Felis catus DCTN2 – Dynactin subunit 2

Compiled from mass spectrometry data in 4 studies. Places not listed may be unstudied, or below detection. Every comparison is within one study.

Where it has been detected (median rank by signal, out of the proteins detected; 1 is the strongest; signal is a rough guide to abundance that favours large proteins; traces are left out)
- brain  rank 130 of 1300 (1 study)
- renal cortex  rank 420 of 2600 (1 study)
- renal medulla  rank 440 of 2400 (1 study)
- oocytes  rank 1300 of 3200 (1 study)
- connective tissue  rank 960 of 1800 (1 study)
- skeletal muscle  rank 1000 of 2100 (1 study)